Title: Arabidopsis thaliana At5g19420 – Regulator of chromosome condensation (RCC1) family with FYVE zinc finger domain-containing protein

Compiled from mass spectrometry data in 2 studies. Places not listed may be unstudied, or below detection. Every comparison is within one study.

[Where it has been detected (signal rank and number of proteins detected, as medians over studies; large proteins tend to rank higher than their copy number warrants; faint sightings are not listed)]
  whole plant  no. 4100 of 10000 (1 study)

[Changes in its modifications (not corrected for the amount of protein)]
  S822 and/or S828 phosphorylation (AT5G19420): Arabidopsis thaliana suspension cell cultures | phosphate vs phosphate-starved | 8.4× higher (n=4)
  S822 and/or S828 phosphorylation (AT5G19420): Arabidopsis thaliana suspension cell cultures | phosphite vs phosphate-starved | 4.9× higher (n=3)